## F17A17.6 thiohydroximate-O-sulfate sulfate/sulfur-lyase (nitrile-forming) in Arabidopsis thaliana

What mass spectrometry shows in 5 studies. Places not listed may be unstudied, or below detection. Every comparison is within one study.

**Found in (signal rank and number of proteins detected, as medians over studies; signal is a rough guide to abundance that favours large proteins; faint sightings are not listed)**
* seed [rank 1300 of 7800 (1 study)]
* mature pollen [rank 2500 of 3700 (1 study)]
* whole plant [rank 6200 of 10000 (1 study)]

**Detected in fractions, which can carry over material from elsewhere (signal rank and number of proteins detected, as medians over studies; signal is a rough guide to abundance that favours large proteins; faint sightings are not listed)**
* cell suspension culture, soluble fraction [rank 1000 of 6000 (1 study)]
* seed, monosomes [rank 1200 of 6300 (1 study)]
* seed, polysomes [rank 1300 of 5300 (1 study)]

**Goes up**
* seeds of Arabidopsis thaliana accession Cvi-0 vs seeds of Arabidopsis thaliana accession Col-0; Cvi-0 vs Col-0, imbibed seeds, monosomal fraction: 5.1x (n=3)
* seeds of Arabidopsis thaliana accession Cvi-0 vs seeds of Arabidopsis thaliana accession Col-0; Cvi-0 vs Col-0, imbibed seeds, polysomal fraction: 3.5x (n=3)

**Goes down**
* seeds of Arabidopsis thaliana accession Col-0; imbibed (48 h) vs freshly harvested seeds, polysomal fraction: 5x (n=3)